## TTK (Dual specificity protein kinase TTK), Homo sapiens [P33981] (entries 1 to 238 of 477)

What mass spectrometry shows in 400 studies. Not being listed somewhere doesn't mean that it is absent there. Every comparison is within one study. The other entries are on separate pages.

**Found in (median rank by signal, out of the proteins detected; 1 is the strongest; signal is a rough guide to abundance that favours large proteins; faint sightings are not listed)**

- LM2 cells	no. 1000 of 7400 (1 study)
- HCT-15 cells	no. 940 of 5400 (1 study)
- BJ-5ta cells	no. 1100 of 6400 (1 study)
- OCI-Ly1 cells	no. 1500 of 7900 (1 study)
- cultured breast cell line	no. 1500 of 6900 (1 study)
- embryoid bodies	no. 1500 of 7200 (1 study)
- iPSC-derived midbrain progenitor cells	no. 1600 of 6700 (1 study)
- MDA-MB-231-LM2 cells	no. 1500 of 5600 (1 study)
- stem cell-derived cerebral organoids	no. 1600 of 5600 (1 study)
- trophectoderm-like cells	no. 2000 of 8600 (1 study)
- embryonic stem cells	no. 1900 of 7200 (5 studies, 1400 to 3500)
- P12-ICHIKAWA cells	no. 1300 of 3300 (1 study)
- NCI-H660 cells	no. 2200 of 9500 (1 study)
- Flp-In T-REx 293 cells	no. 2100 of 8300 (1 study)
- 1321N1 cells	no. 2500 of 11000 (1 study)
- induced pluripotent stem cells	no. 2100 of 7700 (15 studies, middle half 1600 to 2900)
- UT-7 cells	no. 1800 of 5900 (1 study)
- Caco-2 cells	no. 2000 of 6800 (3 studies, 1500 to 3700)
- SNU-423 cells	no. 2000 of 6600 (1 study)
- SCaBER cells	no. 1800 of 5400 (1 study)
- MDA-MB-468 cells	no. 2000 of 6200 (4 studies, 1000 to 2500)
- EGI-1 cells	no. 1900 of 5800 (1 study)
- HAP1 cells	no. 2200 of 7100 (9 studies, middle half 1400 to 3200)
- Flp-In 293 cells	no. 2300 of 7700 (1 study)
- MEL202 R625G-DEG cells	no. 2400 of 7900 (1 study)
- CCRF-CEM cells	no. 1600 of 3600 (1 study)
- JJN-3 cells	no. 2500 of 8400 (1 study)
- glioma stem cells	no. 2400 of 7000 (3 studies, 580 to 4900)
- Panc 10.05 cells	no. 2100 of 5500 (1 study)
- SW480 cells	no. 2500 of 7900 (5 studies, 2400 to 3200)
- DAOY cells	no. 2200 of 5900 (2 studies, 1700 to 2600)
- T cells	no. 1900 of 4400 (1 study)
- KBM-7 cells	no. 2500 of 7500 (1 study)
- NALM-6 cells	no. 2600 of 8100 (1 study)
- iPS cells	no. 1900 of 4300 (3 studies, 1900 to 2100)
- UM-UC-3 cells	no. 2100 of 5200 (1 study)
- OVCAR-8 cells	no. 2300 of 6300 (2 studies, 1100 to 3600)
- testis	no. 2200 of 5700 (1 study)
- SK-BR-3 cells	no. 2200 of 5600 (1 study)
- BT-20 cells	no. 2700 of 8100 (1 study)
- Panc-1 cells	no. 2400 of 6600 (5 studies, 1600 to 3300)
- TIG-3 cells	no. 2400 of 6700 (1 study)
- HMC3 cells	no. 2700 of 8200 (1 study)
- KARPAS-45 cells	no. 1800 of 3400 (1 study)
- MOLM-13 cells	no. 2500 of 6600 (2 studies, 1800 to 3200)
- BLM cells	no. 2800 of 7700 (1 study)
- QBI-293 cells	no. 2600 of 7000 (1 study)
- A549 cells (Homo sapiens with Simian adenovirus Y25 with Severe acute respiratory syndrome coronavirus 2)	no. 2500 of 6400 (1 study)
- SUM159PT cells	no. 2500 of 6000 (4 studies, 1900 to 3700)
- D283 Med cells	no. 3100 of 9600 (1 study)
- NCI-H1568 cells	no. 2700 of 7200 (1 study)
- NCI-H929 cells	no. 3000 of 8500 (1 study)
- K029A cells	no. 2700 of 6600 (1 study)
- U937 cells	no. 2500 of 5800 (5 studies, 1700 to 3200)
- T-REx-293 cells	no. 2800 of 7100 (2 studies, 2400 to 3200)
- osteosarcoma cells	no. 2800 of 7100 (1 study)
- fibroblasts (Homo sapiens with Murine respirovirus)	no. 2900 of 7300 (1 study)
- HaCaT cells	no. 3100 of 8400 (3 studies, 2600 to 3900)
- RC-K8 cells	no. 3000 of 7800 (1 study)
- GAMG cells	no. 2900 of 7400 (1 study)
- HEK293 cells	no. 2800 of 7100 (30 studies, middle half 2400 to 3400)
- MelJuSo cells	no. 2800 of 6700 (1 study)
- 293T cells	no. 2900 of 7600 (1 study)
- Hep3B2.1-7 cells	no. 2800 of 6600 (1 study)
- 293T cells (Homo sapiens with Severe acute respiratory syndrome coronavirus 2)	no. 3000 of 7600 (1 study)
- lymphoma cell lines	no. 3200 of 9100 (1 study)
- SNU-C5 cells (Homo sapiens with Escherichia coli)	no. 3300 of 9100 (1 study)
- MDA-MB-231 cells	no. 2700 of 6200 (15 studies, middle half 1600 to 3200)
- HEK293T cells	no. 2800 of 6300 (27 studies, middle half 2400 to 3300)
- giant cell tumor of bone cells	no. 2900 of 7000 (1 study)
- SNU-C5 cells	no. 3100 of 8000 (1 study)
- KYSE-270 cells	no. 3200 of 8300 (1 study)
- MIA PaCa-2 cells	no. 2800 of 6100 (6 studies, 2100 to 4200)
- LX-2 cells	no. 3100 of 7300 (2 studies, 3000 to 3100)
- SaOS-2 cells	no. 2600 of 5400 (2 studies, 2300 to 3000)
- H9 embryonic stem cells	no. 2400 of 4600 (1 study)
- DKFZ-BT40 cells	no. 2700 of 5600 (1 study)
- AML cells	no. 2700 of 5700 (1 study)
- Ishikawa cells	no. 3000 of 6800 (1 study)
- SK-MEL-239 cells	no. 2500 of 4700 (1 study)
- K562 cells	no. 3000 of 6500 (18 studies, middle half 2400 to 3800)
- A1847 cells	no. 2400 of 4400 (1 study)
- H1299 cells	no. 3200 of 7500 (2 studies, 2000 to 4400)
- umbilical vein endothelial cells	no. 3000 of 6700 (1 study)
- 1BR3-hTERT cells	no. 3200 of 7400 (1 study)
- HEK293 Flp-In cells	no. 3400 of 8400 (1 study)
- HEL92.1.7 cells	no. 2800 of 5800 (1 study)
- iPSC-derived neurons	no. 3000 of 6300 (2 studies, 1900 to 4000)
- SK-N-BE(2) cells (Homo sapiens with Human alphaherpesvirus 3)	no. 2800 of 5600 (1 study)
- ChiPS4 cells	no. 2300 of 3900 (1 study)
- DLD-1 cells	no. 3600 of 8900 (3 studies, 3500 to 6100)
- THP-1 cells	no. 3000 of 6100 (7 studies, 1600 to 4000)
- iPSC-derived cardiomyocyte differentiation culture	no. 2500 of 4400 (1 study)
- Kasumi-1 cells	no. 2600 of 4500 (3 studies, 2000 to 4000)
- GP2d cells	no. 3100 of 6700 (1 study)
- LNCaP cells	no. 3600 of 8800 (1 study)
- MM.1S cells	no. 3400 of 7600 (2 studies, 2400 to 4400)
- HUVEC-CS cells	no. 3000 of 5900 (1 study)
- MCF10A cells	no. 3400 of 7500 (2 studies, 2200 to 4500)
- HFFF-TERT fibroblasts (Homo sapiens with Vaccinia virus)	no. 3300 of 6900 (2 studies, 3200 to 3300)
- HT-1080 cells	no. 3600 of 8500 (2 studies, 3100 to 4100)
- Hs 578T cells	no. 2900 of 5600 (2 studies, 1900 to 4000)
- T47D cells	no. 2800 of 5200 (2 studies, 2400 to 3300)
- H460 cells	no. 3200 of 6500 (1 study)
- HaCaT cells (Homo sapiens with Human alphaherpesvirus 1)	no. 3000 of 5800 (1 study)
- Huh7 cells	no. 3600 of 8200 (5 studies, 3100 to 4900)
- KG-1 cells	no. 3100 of 6000 (1 study)
- ovarian clear cell carcinoma cells	no. 3100 of 6100 (1 study)
- urothelial cells (Homo sapiens with BK polyomavirus)	no. 3500 of 7500 (1 study)
- KM12L4a cells	no. 3000 of 5600 (1 study)
- HFFF-TERT fibroblasts	no. 3300 of 6900 (2 studies)
- Ramos cells	no. 3300 of 6700 (2 studies, 2900 to 3700)
- foreskin fibroblasts	no. 3400 of 7200 (1 study)
- A375 cells	no. 3500 of 7400 (4 studies, 2000 to 3900)
- cancer cell lines	no. 3400 of 6900 (2 studies, 2200 to 4600)
- SKOV3-IP1 cells	no. 3200 of 6300 (1 study)
- SU.86.86 cells	no. 3600 of 7900 (1 study)
- urothelial cells	no. 3600 of 7500 (1 study)
- Huh7 cells (Homo sapiens with Severe acute respiratory syndrome coronavirus 2)	no. 3600 of 7600 (1 study)
- pluripotent stem cells	no. 3100 of 5600 (1 study)
- RS4;11 cells	no. 3100 of 5800 (1 study)
- head and neck squamous cell carcinoma tumor	no. 4000 of 9200 (1 study)
- renal proximal tubular epithelial cells (Homo sapiens with BK polyomavirus)	no. 3600 of 7500 (1 study)
- BT-474 cells	no. 3200 of 5800 (4 studies, 2400 to 3800)
- NCI-H2030 cells	no. 3700 of 7900 (1 study)
- CHME3 cells	no. 2600 of 3800 (1 study)
- Calu-3 cells (Homo sapiens with Severe acute respiratory syndrome coronavirus 2)	no. 3600 of 7400 (2 studies, 3200 to 4000)
- NB1 cells	no. 3800 of 8300 (2 studies, 3600 to 4100)
- OCI-AML2 cells	no. 3000 of 5200 (2 studies, 2900 to 3200)
- NCI-H1975 cells	no. 3700 of 7900 (1 study)
- U1 cells (Homo sapiens with Human immunodeficiency virus 1)	no. 3400 of 6400 (1 study)
- U251 cells	no. 3400 of 6600 (2 studies, 2900 to 4000)
- T-ALL cells	no. 3700 of 7500 (1 study)
- HL-60 cells	no. 3100 of 5400 (3 studies, 1200 to 3100)
- AsPC-1 cells	no. 3500 of 6700 (1 study)
- SET-2 cells	no. 3300 of 5900 (1 study)
- MM6 cells	no. 3300 of 5900 (1 study)
- HLE-B3 cells	no. 2900 of 4600 (1 study)
- COR-L24 cells	no. 4000 of 8500 (1 study)
- SCC13 cells	no. 2900 of 4400 (1 study)
- Ewing sarcoma cells	no. 3700 of 7300 (1 study)
- HEL cells	no. 3200 of 5500 (1 study)
- OECM-1 cells	no. 3600 of 6700 (1 study)
- bone marrow mesenchymal stem cells	no. 3700 of 7100 (1 study)
- HT-29 cells	no. 4000 of 8300 (4 studies, 2000 to 5200)
- pancreatic stellate cells	no. 2900 of 4200 (1 study)
- Caco-2 cells (Homo sapiens with Severe acute respiratory syndrome coronavirus 2)	no. 3800 of 7400 (1 study)
- A2780 cells	no. 3800 of 7600 (2 studies, 3500 to 4100)
- Jurkat cells	no. 3700 of 7000 (8 studies, middle half 2600 to 4100)
- A549 cells	no. 3800 of 7300 (11 studies, middle half 3300 to 4500)
- renal proximal tubular epithelial cells	no. 3900 of 7500 (1 study)
- A431 cells	no. 4000 of 8000 (2 studies, 3500 to 4500)
- PL-21 cells	no. 3400 of 5700 (1 study)
- LP-1 cells	no. 4000 of 8100 (1 study)
- HFFF-TERT fibroblasts (Homo sapiens with human cytomegalovirus)	no. 3400 of 5800 (1 study)
- NB4 cells	no. 3500 of 6000 (1 study)
- bladder cancer cell lines	no. 3200 of 4900 (1 study)
- SH-SY5Y cells	no. 4300 of 9000 (6 studies, 2900 to 5400)
- luminal progenitor cells	no. 3500 of 5800 (1 study)
- iPSC-derived cardiomyocytes	no. 4200 of 8600 (2 studies, 3500 to 4900)
- osteoblasts	no. 3800 of 7100 (1 study)
- LS180 cells	no. 4700 of 11000 (1 study)
- Mast97 cells	no. 4300 of 8700 (1 study)
- HFFF2 cells (Homo sapiens with Human betaherpesvirus 5)	no. 3800 of 6800 (1 study)
- LS1034 cells	no. 4100 of 7900 (1 study)
- A549-ACE2 cells	no. 3500 of 5700 (2 studies, 2800 to 4200)
- MCF7 cells	no. 4100 of 7800 (9 studies, middle half 3300 to 4900)
- EOL-1 cells	no. 3500 of 5900 (1 study)
- fibroblasts	no. 4000 of 7500 (2 studies, 2800 to 5200)
- A673 cells	no. 3600 of 5900 (2 studies)
- U2OS cells	no. 4000 of 7400 (7 studies, 3200 to 4200)
- OCI-AML3 cells	no. 3600 of 6000 (1 study)
- MEG-01 cells	no. 4000 of 7400 (1 study)
- MCF7 and T47D cells	no. 4000 of 7400 (1 study)
- NT2-D1 cells	no. 3300 of 5000 (1 study)
- HCT116 cells	no. 4000 of 7200 (11 studies, middle half 3300 to 4400)
- MAST109 cells	no. 4400 of 8700 (1 study)
- PC-3 cells	no. 4300 of 8300 (2 studies, 3900 to 4700)
- Calu-3 cells	no. 4100 of 7400 (1 study)
- DKFZ-BT66 cells	no. 3600 of 5700 (1 study)
- MD55A3 cells	no. 4200 of 7700 (1 study)
- OCI-AML5 cells	no. 3600 of 5900 (1 study)
- SW620 cells	no. 3900 of 6800 (3 studies, 3500 to 4400)
- KG-1a cells	no. 3700 of 6000 (1 study)
- RKO cells	no. 4100 of 7200 (2 studies, 3700 to 4500)
- SW1990 cells	no. 4100 of 7000 (1 study)
- TEX cells	no. 4000 of 6800 (1 study)
- BT-549 cells	no. 3800 of 6100 (2 studies, 3100 to 4600)
- H4 cells	no. 3500 of 5100 (1 study)
- A549-ACE2 cells (Homo sapiens with Severe acute respiratory syndrome coronavirus 2)	no. 3700 of 5700 (2 studies, 3000 to 4400)
- OPM-2 cells	no. 4400 of 8100 (1 study)
- PLB-985 cells	no. 3800 of 5900 (1 study)
- cultured cancer cells	no. 4500 of 8300 (1 study)
- SK-MEL-28 cells	no. 5200 of 11000 (1 study)
- SK-MEL-147 cells	no. 4500 of 8000 (1 study)
- tumor pericytes	no. 3700 of 5600 (1 study)
- HCCLM3 cells	no. 3800 of 5800 (1 study)
- SK-N-BE(2) cells	no. 4100 of 6600 (2 studies, 3200 to 5000)
- MFM223 and MDA-MB-231 cells	no. 4200 of 6900 (1 study)
- HPAC cells	no. 4000 of 6100 (1 study)
- Mono-Mac-6 cells	no. 3900 of 6000 (1 study)
- cerebral organoids	no. 3700 of 5400 (1 study)
- MV4-11 cells	no. 4700 of 8100 (2 studies, 4600 to 4700)
- SEM cells	no. 4700 of 8100 (1 study)
- placenta barrier model	no. 4500 of 7200 (1 study)
- SIG-M5 cells	no. 4100 of 5800 (1 study)
- colon cancer cells	no. 4200 of 6100 (1 study)
- neural progenitor cells	no. 4600 of 7500 (2 studies, 4400 to 4800)
- cholangiocytes	no. 4700 of 7500 (1 study)
- HFFF-TERT fibroblasts (Homo sapiens with Human betaherpesvirus 5)	no. 4800 of 7800 (1 study)
- KM12 cells	no. 4500 of 6700 (1 study)
- SK-MEL-2 cells	no. 4500 of 6600 (1 study)
- LPS141 cells	no. 5100 of 8200 (1 study)
- gastric cancer cell lines	no. 4900 of 7500 (1 study)
- glioblastoma cells	no. 5300 of 8700 (2 studies, 3800 to 6900)
- KCNR cells	no. 5400 of 8700 (1 study)
- TT cells	no. 5200 of 8100 (1 study)
- BE(2)-C cells	no. 5100 of 7400 (1 study)
- prostate cancer cells	no. 6000 of 9600 (1 study)
- A549 cells (Homo sapiens with Influenza A virus)	no. 5700 of 8600 (1 study)
- SW1463 cells	no. 5700 of 8600 (1 study)

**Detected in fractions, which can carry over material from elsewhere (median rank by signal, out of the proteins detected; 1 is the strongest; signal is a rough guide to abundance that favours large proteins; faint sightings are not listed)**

- ARH-77 cells, cell surface	no. 210 of 2500 (1 study)
- RPE1 cells, DNA-protein cross-links	no. 210 of 2200 (1 study)
- SEM cells, cell surface	no. 340 of 2400 (1 study)
- HEK293 cells, polysome fractions 11-20	no. 510 of 2300 (1 study)
- K562 cells, NP-40-soluble fraction	no. 1400 of 5400 (1 study)
- fibroblasts, organelles	no. 1700 of 6700 (1 study)
- fibroblasts, organelles (Homo sapiens with Murine respirovirus)	no. 1700 of 6700 (1 study)
- Huh7 cells, cytoplasm	no. 1600 of 5700 (1 study)
- LAPC-4 cells, extracellular vesicles	no. 1600 of 5600 (1 study)

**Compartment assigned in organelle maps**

- nucleus	U2OS cells, HEK293 cells
- cytosol	NCI-H1975 cells
- centrosome	HEK293 cells
- cytosol, including cytoskeleton	HCC827 cells

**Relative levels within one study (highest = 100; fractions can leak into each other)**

- HCC1954 cells 100, BT-549 cells 100, HCC1937 cells 84, HCC1187 cells 70, down to HCC1569 cells 55
- MDA-MB-157 cells 100, SUM149PT cells 96, BT-20 cells 85, HCC1143 cells 82, down to HCC1419 cells 52
- induced pluripotent stem cells 100, embryoid bodies 57, foreskin fibroblasts 25
- induced pluripotent stem cells 100, HT-29 cells 41, RKO cells 18